== Yp3 (Vitellogenin-3) in Drosophila melanogaster ==

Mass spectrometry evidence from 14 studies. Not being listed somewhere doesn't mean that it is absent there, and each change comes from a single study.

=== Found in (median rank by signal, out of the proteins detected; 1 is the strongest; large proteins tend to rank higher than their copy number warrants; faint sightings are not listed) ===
- preblastoderm embryo extract	#1 of 2500 (1 study)
- embryo	#2 of 1600 (1 study)
- whole body	#16 of 1600 (2 studies, 10 to 21)
- female reproductive tract	#200 of 1700 (1 study)
- head	#1600 of 5300 (3 studies, 41 to 3600)
- larva	#2800 of 5100 (2 studies, 2400 to 3100)

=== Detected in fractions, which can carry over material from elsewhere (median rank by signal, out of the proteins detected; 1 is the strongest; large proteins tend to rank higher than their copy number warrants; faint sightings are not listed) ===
- brain, mitochondria	#290 of 2000 (1 study)

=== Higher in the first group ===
- P. entomophila infection (16 h) vs uninfected [dissected guts of adult female Drosophila melanogaster]: 2.7-fold (n=5)

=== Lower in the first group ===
- Lsp2 knockdown vs control [Drosophila melanogaster prepupae]: 1.7-fold (n=6)

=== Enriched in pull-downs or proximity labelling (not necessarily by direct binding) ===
- Golgi Mgat2-TurboID vs cytosolic V5-TurboID [biotinylated proteins pulled down from larval hemolymph of Drosophila melanogaster expressing a biotin ligase in the fat body]: 13-fold (n=3)

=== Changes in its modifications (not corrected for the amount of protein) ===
- K151 SUMOylation (diGly remnant on lysine) (P06607): 6xHis-SUMO-TR pull-down vs wild-type control pull-down [ovaries of adult Drosophila melanogaster, Ni-affinity purified and K-GG enriched]: quantified only in His-SUMO (n=3)
- K364 SUMOylation (diGly remnant on lysine) (P06607): 6xHis-SUMO-TR pull-down vs wild-type control pull-down [ovaries of adult Drosophila melanogaster, Ni-affinity purified and K-GG enriched]: quantified only in His-SUMO (n=3)
- K63 SUMOylation (diGly remnant on lysine) (P06607): 6xHis-SUMO-TR pull-down vs wild-type control pull-down [ovaries of adult Drosophila melanogaster, Ni-affinity purified and K-GG enriched]: 5.8-fold higher (n=3)
- K67 SUMOylation (diGly remnant on lysine) (P06607): 6xHis-SUMO-TR pull-down vs wild-type control pull-down [ovaries of adult Drosophila melanogaster, Ni-affinity purified and K-GG enriched]: 3.5-fold higher (n=3)